== Tbpl1, TATA box-binding protein-like 1 in Mus musculus [P62340] ==

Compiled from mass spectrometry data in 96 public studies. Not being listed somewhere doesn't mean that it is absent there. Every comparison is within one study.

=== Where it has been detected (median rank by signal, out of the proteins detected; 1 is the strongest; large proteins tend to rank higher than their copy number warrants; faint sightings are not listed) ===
MIN6 cells [rank 1100 of 8300 (1 study)]
neuroblastoma tumor [rank 2400 of 8200 (2 studies, 2100 to 2700)]
round spermatids [rank 2100 of 6100 (2 studies, 1800 to 2400)]
testis [rank 2800 of 7200 (5 studies, 1900 to 4300)]
dentate gyrus granule cell layer [rank 2100 of 3700 (1 study)]
primary myoblasts [rank 2700 of 6000 (1 study)]
IMG microglial cells [rank 3200 of 7700 (2 studies, 3000 to 3400)]
microglia [rank 3200 of 7000 (5 studies, 1700 to 5900)]
small cell lung cancer cells [rank 2900 of 5700 (1 study)]
B cells [rank 3000 of 6000 (1 study)]
cultured microglia [rank 3300 of 7000 (1 study)]
activated B cells [rank 3500 of 7800 (2 studies, 2800 to 4300)]
retina [rank 3300 of 6700 (4 studies, 2700 to 4100)]
natural killer cells [rank 2800 of 4600 (1 study)]
CGR8 cells [rank 3300 of 6000 (1 study)]
forebrain excitatory neurons [rank 2900 of 4700 (1 study)]
cortical neurons [rank 3200 of 5500 (3 studies, 3200 to 4300)]
splenic red pulp macrophages [rank 3400 of 6400 (1 study)]
CD8+ T cells [rank 3600 of 7100 (5 studies, 3000 to 4100)]
spleen B cells [rank 3400 of 5900 (2 studies, 3100 to 3700)]
head [rank 3400 of 5800 (1 study)]
RAW264.7 cells [rank 3100 of 4900 (1 study)]
muscle stem cells [rank 3800 of 6900 (1 study)]
T cells [rank 3700 of 6800 (2 studies, 3700 to 3800)]
hippocampus [rank 3800 of 6900 (2 studies, 2800 to 4800)]
primary neurons [rank 4400 of 9200 (1 study)]
cerebellum [rank 3800 of 6600 (3 studies, 1800 to 4000)]
midbrain [rank 3300 of 5100 (1 study)]
BV-2 cells [rank 4200 of 8100 (1 study)]
cancer-associated fibroblasts [rank 3500 of 5500 (1 study)]
nucleus accumbens [rank 3500 of 5400 (1 study)]
bone marrow-derived macrophages [rank 3700 of 6200 (3 studies, 3600 to 4200)]
thymus [rank 4300 of 7900 (2 studies, 4100 to 4500)]
blood progenitor cells [rank 4400 of 8300 (1 study)]
pancreatic epithelial cells [rank 3500 of 5400 (1 study)]
marginal zone B cells [rank 3400 of 4900 (1 study)]
splenic marginal zone B cells [rank 3400 of 4900 (1 study)]
embryonic fibroblasts [rank 4300 of 7600 (6 studies, 150 to 4800)]
peritoneal macrophages [rank 4100 of 6800 (1 study)]
B16 cells [rank 3800 of 5600 (1 study)]
brain [rank 4400 of 7200 (2 studies, 3900 to 4800)]
MutuDC cells [rank 4100 of 6400 (1 study)]
kidney [rank 4500 of 7500 (2 studies, 3500 to 5600)]
spinal cord macrophages [rank 4800 of 8400 (1 study)]
embryo head [rank 4600 of 7400 (1 study)]
CD4+ T cells [rank 4600 of 7400 (2 studies, 4200 to 4900)]
posterior presomitic mesoderm [rank 4700 of 7800 (1 study)]
embryonic stem cells [rank 4300 of 6400 (4 studies, 1700 to 5300)]
dorsal root ganglion [rank 5000 of 8800 (2 studies, 5000 to 5100)]
C2C12 cells [rank 4600 of 7200 (1 study)]
cytotoxic T cells [rank 4600 of 6800 (2 studies)]
lung [rank 4900 of 7400 (2 studies, 4100 to 5700)]
spleen [rank 5200 of 8100 (5 studies, 2500 to 5600)]
spermatocytes [rank 4800 of 7000 (1 study)]
somites [rank 5100 of 7500 (1 study)]
anterior presomitic mesoderm [rank 5200 of 7500 (1 study)]
glomeruli [rank 6100 of 9700 (1 study)]

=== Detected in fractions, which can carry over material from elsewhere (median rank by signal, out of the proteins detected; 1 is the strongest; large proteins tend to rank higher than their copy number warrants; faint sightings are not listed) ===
embryonic stem cells, chromatin [rank 1400 of 7900 (1 study)]

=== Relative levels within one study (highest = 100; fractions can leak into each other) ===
microglia 100, cultured microglia 23, BV-2 cells 16
fractions of neural stem cells: cytosol 100, whole 62, nucleus 13
cerebellum 100, olfactory bulb 72, septum 59, hippocampus 48, down to tectum 35

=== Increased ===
primary B cells from mouse lymph nodes | MYCi361 vs untreated, both activated | 2.1× (n=3)
splenic CD23+ B cells from mice, purified and stimulated in vitro | TLR9 ligand added vs none, in wild-type B cells stimulated with anti-IgM and anti-CD40 | 1.3× (n=4)
mouse C2C12 myoblast cells | Psme3 siRNA vs control luciferase siRNA | 1.7× (n=2)
CD8 T cells from spleen of mice | Ant2 knockout vs wild type | quantified only in Ant2 knockout (n=5)
female 1.8 XX mouse embryonic stem cells | XO vs XX wild type | 1.6× (n=6)
sciatic nerve of 4-week-old male mice | spared nerve injury vs sham surgery, 14 days after | 1.7× (n=6)

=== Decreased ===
primary B cells from mouse lymph nodes | activated vs naive | 5.5× (n=3)
CD19+ B cells sorted from lymph nodes of adult C57BL/6 mice | LPS and IL-4 (24 h) vs naive | 1.6× (n=3)
B cells purified from lymph nodes of adult C57BL/6 mice | anti-CD40 + IL-4 (40 h) vs naive | 2.6× (n=3)
B cells purified from lymph nodes of adult C57BL/6 mice | anti-IgM (40 h) vs naive | 2.2× (n=3)
B cells purified from lymph nodes of adult C57BL/6 mice | anti-IgM + anti-CD40 (40 h) vs naive | 2.2× (n=3)
B cells purified from lymph nodes of adult C57BL/6 mice | anti-IgM + anti-CD40 + IL-4 (40 h) vs naive | 2.8× (n=3)
B cells purified from lymph nodes of adult C57BL/6 mice | anti-IgM + IL-4 (40 h) vs naive | 3.1× (n=3)
brain of C57BL/6J mice | 4 weeks vs 1 week of age | 2.1× (n=9)
mouse embryonic fibroblasts and early iPSC colonies during reprogramming with Yamanaka factors | CYLD-deficient vs wild-type, day 3 of reprogramming | 1.9× (n=3)
kidney of C57BL/6J mice | 4 weeks vs 1 week of age | 3.7× (n=10)

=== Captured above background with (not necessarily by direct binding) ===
biotin-labeled proteins enriched from mouse cerebellum after in vivo photo-proximity labeling with labeling reagent 2 | Nb381-DBF (GRID2-targeted) vs MBF-COOH photosensitizer | 2.2× (n=2)

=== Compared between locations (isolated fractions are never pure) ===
Mus musculus | cerebellum vs frontal cortex | 2.1× higher (n=8)
Mus musculus | dentate gyrus granule cells vs CA pyramidal cells | 2.7× higher (n=2)
mouse neural stem cells | nucleus vs whole cell input | 4.8× lower (n=4)
mouse neural stem cells | nucleus vs cytosol | 7.7× lower (n=4)
Mus musculus | outer nuclear layer vs photoreceptor segments, in control mice | 1.5× lower (n=6)